## LOC100784471 (Transmembrane 9 superfamily member), Glycine max

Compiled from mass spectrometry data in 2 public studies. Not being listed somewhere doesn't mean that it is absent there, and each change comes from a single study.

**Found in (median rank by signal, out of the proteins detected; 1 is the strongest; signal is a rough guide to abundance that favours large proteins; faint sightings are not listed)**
• root; rank 970 of 5500 (1 study)
• radicle; rank 890 of 3100 (1 study)

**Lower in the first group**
• flooding (2 days) vs non-flooded, in wild type [roots including hypocotyl of 4-day-old soybean seedlings, cultivar Enrei]: 1.7x (n=3)